Title: Dab2ip, disabled homolog 2-interacting protein isoform X1, Cavia porcellus [XP_005004103.1]

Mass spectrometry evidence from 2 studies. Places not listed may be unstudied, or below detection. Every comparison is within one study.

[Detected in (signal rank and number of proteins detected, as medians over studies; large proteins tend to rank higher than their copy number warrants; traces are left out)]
- retina: no. 2900 of 6600 (1 study)

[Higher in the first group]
- aortic constriction plus isoproterenol heart failure vs sham control [left ventricle free wall of guinea pig hearts]: 1.7x (n=4)

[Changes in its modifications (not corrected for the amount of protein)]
- S732 phosphorylation (XP_005004103.1): aortic constriction plus isoproterenol heart failure vs sham control [left ventricle free wall of guinea pig hearts]: 1.5x lower (n=4)
- T708 phosphorylation (XP_005004103.1): aortic constriction plus isoproterenol heart failure vs sham control [left ventricle free wall of guinea pig hearts]: 1.7x lower (n=4)